gB (Envelope glycoprotein B) in Human cytomegalovirus [F5HB53]

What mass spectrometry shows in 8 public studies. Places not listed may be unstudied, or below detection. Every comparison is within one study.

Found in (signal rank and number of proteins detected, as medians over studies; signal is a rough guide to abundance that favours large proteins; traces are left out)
HFFF2 cells (Homo sapiens with Human betaherpesvirus 5) — no. 530 of 6800 (1 study)
HFFF-TERT fibroblasts (Homo sapiens with Human betaherpesvirus 5) — no. 1100 of 7000 (2 studies, 720 to 1400)
fibroblasts (Homo sapiens with human cytomegalovirus) — no. 1200 of 6600 (1 study)
HFFF-TERT fibroblasts (Homo sapiens with human cytomegalovirus) — no. 1300 of 5800 (1 study)

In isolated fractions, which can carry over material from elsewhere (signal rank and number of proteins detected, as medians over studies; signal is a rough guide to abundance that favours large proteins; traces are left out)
virions (Human betaherpesvirus 5 with Homo sapiens) — no. 11 of 2300 (2 studies, 6 to 16)
HF-TERT fibroblasts, cell surface (Homo sapiens with human cytomegalovirus) — no. 11 of 1700 (1 study)